**Adenylate cyclase type 9 (ADCY9) in Homo sapiens**

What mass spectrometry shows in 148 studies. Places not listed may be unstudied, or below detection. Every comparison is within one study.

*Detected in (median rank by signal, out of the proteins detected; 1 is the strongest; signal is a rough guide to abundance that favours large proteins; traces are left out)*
• kidney tubules | #1100 of 5000 (1 study)
• CA1 region of hippocampus | #1200 of 5300 (1 study)
• MRC-5 cells | #1200 of 5900 (1 study)
• MRC-5 cells (Homo sapiens with Simian adenovirus Y25 with Severe acute respiratory syndrome coronavirus 2) | #1300 of 5900 (1 study)
• skeletal muscle | #1800 of 5100 (1 study)
• prefrontal cortex | #2300 of 8500 (1 study)
• aortic smooth muscle cells | #1900 of 5300 (1 study)
• temporal cortex | #2300 of 5300 (1 study)
• SK-OV-3 cells | #1800 of 2900 (1 study)
• white matter | #2800 of 6900 (1 study)
• D283 Med cells | #3300 of 9600 (1 study)
• mesangial cells | #2900 of 6800 (1 study)
• A549-ACE2 cells | #2800 of 6300 (1 study)
• substantia nigra | #2600 of 5000 (2 studies)
• A549-ACE2 cells (Homo sapiens with Severe acute respiratory syndrome coronavirus 2) | #2800 of 6000 (2 studies, 2700 to 3000)
• MCF7 cells | #3300 of 8000 (3 studies, 3000 to 3800)
• mesenchymal stem cells | #3000 of 6300 (1 study)
• cholangiocytes | #3300 of 7500 (1 study)
• perirhinal cortex | #2800 of 4900 (1 study)
• iPSC-derived astrocytes (Homo sapiens with JC polyomavirus) | #3600 of 7600 (1 study)
• proximal tubular epithelial cells | #3300 of 6400 (1 study)
• brain | #2700 of 4300 (2 studies, 2200 to 3200)
• hippocampus | #3100 of 5000 (2 studies, 3000 to 3200)
• fibroblasts (Homo sapiens with Murine respirovirus) | #3800 of 7300 (1 study)
• fibroblasts | #3800 of 7300 (1 study)
• gingival fibroblasts (Homo sapiens with Human alphaherpesvirus 1) | #3200 of 5200 (1 study)
• MDA-MB-231 cells | #4400 of 9400 (3 studies, 4300 to 6600)
• dermal fibroblasts | #3500 of 5900 (3 studies, 1800 to 4600)
• A549 cells (Homo sapiens with Simian adenovirus Y25 with Severe acute respiratory syndrome coronavirus 2) | #3700 of 6400 (1 study)
• ARPE-19 cells | #4200 of 8300 (1 study)
• soleus muscle | #3500 of 5800 (1 study)
• entorhinal cortex | #3200 of 4800 (1 study)
• NT2-D1 cells | #3200 of 4800 (1 study)
• cardiac organoids | #3800 of 6600 (1 study)
• iPSC-derived neurons | #4100 of 7600 (2 studies, 4000 to 4200)
• THP-1 cells | #3700 of 6200 (3 studies, 2900 to 4100)
• HepG2 cells | #4100 of 7500 (4 studies, 1600 to 4800)
• cerebral cortex | #3800 of 6200 (2 studies, 3800 to 3900)
• A549 cells (Homo sapiens with Influenza A virus) | #4600 of 8600 (1 study)
• thoracic aorta | #4100 of 6800 (1 study)
• HFF-1 cells | #3600 of 5400 (1 study)
• valve interstitial cells | #4300 of 7600 (1 study)
• K029A cells | #4100 of 6600 (1 study)
• 1BR3-hTERT cells | #4300 of 7400 (1 study)
• Hs 578T cells | #3800 of 5800 (1 study)
• A549 cells | #4300 of 7200 (2 studies, 3900 to 4800)
• SK-MEL-28 cells | #5500 of 11000 (1 study)
• SaOS-2 cells | #4400 of 7000 (1 study)
• Huh7 cells (Homo sapiens with MERS coronavirus) | #4400 of 6900 (1 study)
• induced neurons | #4600 of 7600 (3 studies, 3400 to 4900)
• HCCLM3 cells | #4100 of 5800 (1 study)
• cerebral organoids | #4700 of 7800 (1 study)
• Huh7 cells | #4600 of 7600 (5 studies, 3900 to 5700)
• T47D cells | #4400 of 6900 (1 study)
• Huh7 cells (Homo sapiens with Severe acute respiratory syndrome coronavirus 2) | #4700 of 7600 (1 study)
• HEK293 cells | #5000 of 8200 (8 studies, middle half 4400 to 5300)
• HFFF-TERT fibroblasts (Homo sapiens with human cytomegalovirus) | #4700 of 7300 (1 study)
• Ewing sarcoma cells | #4800 of 7300 (1 study)
• HFFF2 cells | #4600 of 6700 (1 study)
• synovial membrane | #4700 of 7000 (1 study)
• foreskin fibroblasts | #5300 of 9000 (1 study)
• MV4-11 cells | #5100 of 8100 (2 studies, 4600 to 5600)
• PANC-1 cells | #5200 of 8200 (2 studies, 5000 to 5400)
• HAP1 cells | #5200 of 7800 (2 studies, 4400 to 5900)
• OV231 cells | #4900 of 7200 (1 study)
• kidney tubular epithelial cells | #5700 of 9200 (1 study)
• Flp-In T-REx 293 cells | #5400 of 8300 (1 study)
• 293T cells | #5200 of 7600 (1 study)
• A-498 cells | #5100 of 7400 (1 study)
• 293T cells (Homo sapiens with Severe acute respiratory syndrome coronavirus 2) | #5200 of 7600 (1 study)
• HT-1080 cells | #5600 of 8200 (1 study)
• LS180 cells | #6400 of 11000 (1 study)
• IMR-90 cells | #5600 of 8100 (1 study)
• 1321N1 cells | #6400 of 11000 (1 study)
• embryonic stem cells | #6000 of 9000 (1 study)
• embryoid bodies | #6100 of 8900 (1 study)
• MDA-MB-468 cells | #6800 of 11000 (1 study)
• HCT116 cells | #6900 of 11000 (1 study)

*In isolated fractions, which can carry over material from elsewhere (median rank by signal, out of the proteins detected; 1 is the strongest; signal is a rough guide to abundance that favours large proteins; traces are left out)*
• HFFF-TERT fibroblasts, cell surface | #76 of 1900 (2 studies, 75 to 76)
• THP-1 cells, cell surface | #48 of 540 (1 study)
• HF-TERT fibroblasts, cell surface (Homo sapiens with human cytomegalovirus) | #130 of 1700 (1 study)
• pancreatic stellate cells, cell surface | #140 of 1800 (1 study)
• SEM cells, cell surface | #310 of 2400 (1 study)
• REH cells, cell surface | #380 of 2300 (1 study)
• HaCaT cells, cell surface | #270 of 1100 (1 study)
• TOM-1 cells, cell surface | #440 of 2300 (1 study)
• T128 cells, cell surface | #530 of 2800 (1 study)
• plasma cells, cell surface | #650 of 3500 (1 study)
• BEL-1 cells, cell surface | #590 of 2300 (1 study)
• RS4;11 cells, cell surface | #680 of 2600 (1 study)
• SUP-B15 cells, cell surface | #640 of 2300 (1 study)
• MOLM-14 cells, extracellular vesicles | #720 of 2800 (1 study)
• LAPC-4 cells, extracellular vesicles | #1300 of 5600 (1 study)
• angular gyrus, sarkosyl-insoluble fraction | #1700 of 7500 (1 study)

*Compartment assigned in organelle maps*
• plasma membrane | Flp-In 293 cells, HCC827 cells, NCI-H322 cells, U251 cells, HEK293 cells, THP-1 cells, iNeurons

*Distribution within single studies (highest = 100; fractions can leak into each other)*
• soft tissue cancer cell lines 100, liver cancer cell lines 81, ovary cancer cell lines 64, upper aerodigestive tract cancer cell lines 63, down to haematopoietic and lymphoid cancer cell lines 30
• MCF7 cells 100, LCC2 cells 84, HCC70 cells 78, BT-549 cells 66, down to HCC1187 cells 30
• MDA-MB-157 cells 100, MCF7 cells 69, T47D cells 52, HCC38 cells 45, down to BT-20 cells 29
• SEM cells cell surface 100, TOM-1 cells cell surface 76, REH cells cell surface 74, BEL-1 cells cell surface 34, down to EBV B lymphoblastoid cells cell surface 1
• Kasumi-10 cells 100, RCH-ACV cells 76, COG-LL-402h cells 71, LC4-1 cells 71, down to RPMI-8402 cells 14
• fractions of HEK293T cells: REEP5-positive ER membrane vesicles 100, microsomes 48, whole 25
• fractions of HEK293T cells: SEC61b-positive ER membrane vesicles 100, microsomes 59, whole 34

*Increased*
• human HCC827 lung adenocarcinoma cells | gefitinib-resistant HCC827/GR vs parental HCC827 | 2-fold (n=3)
• human HEK293T cells | chronic heat stress 39 °C for 4 days vs 37 °C, wild type | 1.6-fold (n=3)
• human HFFF-TERT fibroblasts | MG132 (from 2 h after infection) vs no MG132, in vaccinia virus infection at 12 h | 1.6-fold (n=3)
• human Hs578T breast cancer cells | CD44 siRNA knockdown vs control | 1.5-fold (n=3)
• induced hepatocytes differentiated from human iPSCs in culture vs human induced pluripotent stem cells | induced hepatocytes vs iPSCs, both control | 2.7-fold (n=5)
• human hiPSC-derived Ngn2-induced neurons vs human hiPSCs | Ngn2-induced neurons (18 days) vs hiPSCs | 11-fold (n=2)
• H9 human embryonic stem cells differentiating into induced neurons by NGN2 induction | day 1 vs day 0 of neuronal differentiation | 2.2-fold (n=2)
• H9 human embryonic stem cells differentiating into induced neurons by NGN2 induction | day 2 vs day 0 of neuronal differentiation | 3.6-fold (n=2)
• H9 human embryonic stem cells differentiating into induced neurons by NGN2 induction | day 4 vs day 0 of neuronal differentiation | 3.5-fold (n=2)
• H9 human embryonic stem cells differentiating into induced neurons by NGN2 induction | day 6 vs day 0 of neuronal differentiation | 3.1-fold (n=2); this study has 3 more such comparisons
• human iPSC-derived cells carrying doxycycline-inducible NGN2, cultured feeder-free | day 7 of neuronal induction vs undifferentiated iPSCs | 5.9-fold (n=3)
• human iPSC-derived cells carrying doxycycline-inducible NGN2, cultured feeder-free | day 14 of neuronal induction vs undifferentiated iPSCs | 7.8-fold (n=3)
• human iPSC-derived cardiomyocytes | day 60 vs day 5 of maturation, cTnC D65A mutant | quantified only in D65A day 60 flat (n=3)
• human KOLF2.1J iPSCs differentiated into neurons in culture | day 3 of neuronal differentiation vs undifferentiated iPSCs | 1.7-fold (n=5)
• human KOLF2.1J iPSCs differentiated into neurons in culture | day 7 of neuronal differentiation vs undifferentiated iPSCs | 6.1-fold (n=5)
• human KOLF2.1J iPSCs differentiated into neurons in culture | day 10 of neuronal differentiation vs undifferentiated iPSCs | 7.6-fold (n=5)
• human KOLF2.1J iPSCs differentiated into neurons in culture | day 14 of neuronal differentiation vs undifferentiated iPSCs | 8-fold (n=5); this study has 2 more such comparisons
• human K029A melanoma cells | pitavastatin (24 h) vs DMSO, in BRAF-inhibitor resistant cells | 1.3-fold (n=3)
• immortalized human KM155C25 skeletal muscle satellite cells | differentiation day 1 (24 h) vs proliferating myoblasts (day -1) | 1.9-fold (n=3)
• immortalized human KM155C25 skeletal muscle satellite cells | differentiation day 2 (48 h) vs proliferating myoblasts (day -1) | 2.1-fold (n=3)
• immortalized human KM155C25 skeletal muscle satellite cells | differentiation day 3 (72 h) vs proliferating myoblasts (day -1) | 2.2-fold (n=3)
• immortalized human KM155C25 skeletal muscle satellite cells | differentiation day 4 (96 h) vs proliferating myoblasts (day -1) | 2.3-fold (n=3)
• human LM3 hepatocellular carcinoma cells | MALAT1 knockdown vs negative control | quantified only in MALAT1 knockdown (n=3)
• human MCF7 breast cancer cells | STARD7 shRNA knockdown vs control shRNA | 1.6-fold (n=3)
• Mel-167 circulating melanoma tumor cell line with doxycycline-inducible CTTN shRNA | doxycycline-induced CTTN knockdown vs uninduced | 1.5-fold (n=3)
• human MEL202 uveal melanoma cells with SF3B1 R625G mutation | talazoparib (50 nM, 48 h) vs DMSO | 1.5-fold (n=3)
• human PANC-1 pancreatic cancer cells | RMC-7977 (168 h) vs DMSO | 3-fold (n=3)
• human PaTu-8902 pancreatic cancer cells | 500 nM brequinar (7 days) vs DMSO | 1.5-fold (n=3)
• human PaTu-8902 pancreatic cancer cells | 5 uM brequinar (7 days) vs DMSO | 1.5-fold (n=3)
• PMA-differentiated human THP-1 macrophages | MVA infection (12 h) vs mock-infected (12 h) | 1.5-fold (n=2)

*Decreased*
• adrenal gland tissue from children | adrenocortical tumour vs normal adrenal tissue | 1.5-fold (n=32)
• brain tissue from human donors | c9+FTLD-TDP vs healthy control | 2.5-fold (n=10)
• human HFF-1 foreskin fibroblasts | HCMV infection (72 h) vs mock, in wild-type cells | 1.7-fold (n=4)
• human HFFF-TERT fibroblasts, cell-surface glycoprotein enrichment | vaccinia virus infection (18 h) vs mock | 1.9-fold (n=2)
• human Huh7.5 hepatoma cells transduced with lentivirus | Zika virus infection vs mock, in empty-vector control cells | 2-fold (n=4)
• human Huh7.5 hepatoma cells transduced with lentivirus | dengue virus 2 infection vs mock, in empty-vector control cells | 2-fold (n=5)
• human induced pluripotent stem cells 201B7 vs human dermal fibroblasts HDF1388 in culture | iPSC 201B7 vs parental dermal fibroblasts | quantified only in Fibroblasts (n=3)
• human K029A melanoma cells | chronic BRAF-inhibitor resistant vs parental, both DMSO-treated | 2.1-fold (n=3)
• early-stage non-small cell lung cancer tumours | large cell carcinoma vs adenocarcinoma | 1.4-fold (n=22)
• human MCF7 breast cancer cells | long-term estrogen-deprived (LTED) cells in their own estrogen-free medium vs parental cells in normal medium | 1.7-fold (n=3)
• human MCF7 breast cancer cells | long-term estrogen deprivation vs parental regular medium | 1.7-fold (n=3)
• human OMM2.5 uveal melanoma cells expressing Cas9 with a doxycycline-inducible CDS2 sgRNA | doxycycline-induced CDS2 knockout vs DMSO vehicle | 1.5-fold (n=3)
• human induced pluripotent stem cell-derived retinal pigment epithelium monolayers | 12 h after enzymatic dissociation vs undissociated monolayer | 1.3-fold (n=3)
• in vitro differentiated human SGBS adipocytes | rosiglitazone vs DMSO (4 days) | 2-fold (n=4)
• in vitro differentiated human SGBS adipocytes | 10 µM TBBPS vs DMSO (4 days) | 2.1-fold (n=4)
• in vitro differentiated human SGBS adipocytes | 10 µM TCBPA vs DMSO (4 days) | 1.6-fold (n=4)
• in vitro differentiated human SGBS adipocytes | 10 µM TCBPS vs DMSO (4 days) | 1.9-fold (n=4); this study has 2 more such comparisons
• laser-microdissected grey matter of temporal cortex from human post-mortem brain | semantic dementia vs non-demented controls | 1.6-fold (n=22)

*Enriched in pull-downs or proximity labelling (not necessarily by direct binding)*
• anti-FLAG pull-downs from human 293 cells transfected with FLAG-AK2 vs anti-FLAG pull-downs from human 293 cells transfected with empty vector | FLAG-AK2 pull-down vs empty vector pull-down, both SDA crosslinked in cells | 6.7-fold (n=3)
• streptavidin pull-downs from human cells expressing MyrPalm-BirA* | biotin vs no biotin in MyrPalm-BirA* cells | quantified only in MyrPalm plus biotin (n=4)
• streptavidin pull-downs from human cells expressing MyrPalm-BirA* vs streptavidin pull-downs from human cells expressing BirA* | MyrPalm-BirA* with biotin vs non-targeted BirA* | quantified only in MyrPalm plus biotin (n=3)
• streptavidin pull-downs from sucrose-gradient fractions of human cells expressing MyrPalm-BirA* | biotin vs no biotin in MyrPalm-BirA* cells | quantified only in MyrPalm plus biotin (n=3)
• streptavidin pull-downs from sucrose-gradient fractions of human cells expressing MyrPalm-BirA* vs streptavidin pull-downs from sucrose-gradient fractions of human cells expressing BirA* | MyrPalm-BirA* with biotin vs non-targeted BirA* | quantified only in MyrPalm plus biotin (n=2)
• anti-FLAG pull-downs from human HEK293 cells | FLAG-ACAD11 pull-down vs empty vector control pull-down | 2.2-fold (n=5)
• BirA*-FLAG bait BioID streptavidin pull-downs from human Flp-In T-REx 293 cells | Kir2.1 wild-type BioID vs transmembrane control BioID | 3.7-fold (n=3)
• BirA*-FLAG bait BioID streptavidin pull-downs from human Flp-In T-REx 293 cells | Kir2.1 Δ314-315 mutant BioID vs transmembrane control BioID | 3.9-fold (n=3)
• streptavidin pull-downs from human Flp-In T-REx HEK293 cells expressing BirA* fusion proteins, treated with tetracycline and biotin | EPHB6-BirA*-FLAG pull-down vs YFP-BirA*-FLAG control | quantified only in EPHB6 bait (n=3)
• streptavidin pull-downs of miniTurbo proximity labelling in human Flp-In T-REx 293 cells | LYN-miniTurbo pull-down vs GFP-miniTurbo, both DMSO | 11-fold (n=3)
• cell surface of human 293T cells | biotinylated glycoproteins vs non-biotinylated background, parental cells | 88-fold (n=4)
• cell surface of human 293T cells | biotinylated glycoproteins vs non-biotinylated background, TECPR2 mutant cells | 120-fold (n=4)
• streptavidin pull-downs from human HEK293 T-REx cells expressing BirA*-FLAG fusions, induced with tetracycline and treated with biotin | EPHA2-BirA*-FLAG BioID vs YFP-BirA*-FLAG control | quantified only in EPHA2 BioID (n=3)
• streptavidin pull-downs of biotinylated proteins from human MRC-5/hTERT lung fibroblasts expressing TurboID fusions | TYK2-TurboID vs TurboID-GFP-NES, no IFN-α2 | quantified only in TYK2 0 min (n=3)
• streptavidin pull-downs of biotinylated proteins from human MRC-5/hTERT lung fibroblasts expressing TurboID fusions | TYK2-TurboID vs TurboID-GFP-NES, both with IFN-α2 for 20 min | quantified only in TYK2 20 min (n=3)
• streptavidin pull-downs of biotinylated proteins from human MRC-5/hTERT lung fibroblasts expressing TurboID fusions | TYK2-TurboID vs TurboID-GFP-NES, both with IFN-α2 for 120 min | quantified only in TYK2 120 min (n=3)

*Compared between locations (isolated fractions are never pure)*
• human HEK293T cells expressing cleavable epitope-tagged REEP5 | microsomes vs cell lysate | 1.7-fold higher (n=3)
• Homo sapiens cell surface | RS4;11 B-ALL cells vs EBV B lymphoblastoid cells | 44-fold higher (n=3)
• Homo sapiens trophectoderm stem cells | extracellular vesicles vs whole cell lysate | quantified only in EVs (n=6)

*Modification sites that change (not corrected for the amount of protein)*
• K723 ubiquitylation (GlyGly on lysine) (O60503): left atrial appendage tissue of patients undergoing cardiac valve surgery | atrial fibrillation vs sinus rhythm | 1.6-fold higher (n=3)
• S1257 phosphorylation (O60503): human cardiac myocytes (HCM) in culture | 10% serum (10 min) vs untreated | 4.9-fold higher (n=4)
• S1257 phosphorylation (O60503): human ML-1 cells | 10% serum (10 min) vs untreated | 6.4-fold higher (n=4)
• S1257 phosphorylation (O60503): human RPE1 epithelial cells | DYRK1B-SFB overexpression (doxycycline, 36 h) vs DYRK1B control line | 1.8-fold lower (n=2)
• S1307 phosphorylation (O60503): human OVCAR5 ovarian cancer cells | cisplatin for 24 h vs untreated, V5 control cells | 1.7-fold higher (n=4)
• S1307 phosphorylation (O60503): human OVCAR5 ovarian cancer cells | cisplatin for 24 h vs untreated, V5-CT45 cells | 1.7-fold higher (n=4)
• S1307 phosphorylation (O60503): human pluripotent stem cells differentiating into cerebral organoids | 4 days vs 0 min of differentiation | 1.6-fold lower (n=4)
• S354 and/or S357 phosphorylation (O60503): human PANC-1 pancreatic carcinoma cells | vvDD-IL2 vaccinia virus infection vs mock | 1.4-fold lower (n=4)
• S610 phosphorylation (O60503): human cardiac myocytes (HCM) in culture | 10% serum (10 min) vs untreated | 2.4-fold lower (n=4)
• S610 phosphorylation (O60503): human HepG2 cells | 10% serum (10 min) vs untreated | 1.8-fold lower (n=4)
• S610 phosphorylation (O60503): human ML-1 cells | 10% serum (10 min) vs untreated | 2.4-fold lower (n=4)
• S691 phosphorylation (O60503): human foreskin fibroblast HFF-1 cells | monkeypox virus infection (12 h) vs mock | quantified only in mock 12 h (n=5)
• S691 phosphorylation (O60503): human ML-1 cells | 10% serum (10 min) vs untreated | 7-fold lower (n=4)
• S706 phosphorylation (O60503): human ML-1 cells | 10% serum (10 min) vs untreated | 1.9-fold lower (n=4)
• S706 phosphorylation (O60503): human RPE-1 retinal pigment epithelial cells | DYRK1A(WT)-SFB overexpression vs parental | 1.8-fold higher (n=4)
• S710 phosphorylation (O60503): human cardiac myocytes (HCM) in culture | 10% serum (10 min) vs untreated | 1.7-fold higher (n=4)
• T1275 phosphorylation (O60503): human BT-474 cells | 10% serum (10 min) vs untreated | 1.6-fold higher (n=4)
• T1275 phosphorylation (O60503): human MIA PaCa-2 cells | 10% serum (10 min) vs untreated | 9.3-fold higher (n=4)
• T690 phosphorylation (O60503): human ML-1 cells | 10% serum (10 min) vs untreated | 7.3-fold lower (n=4)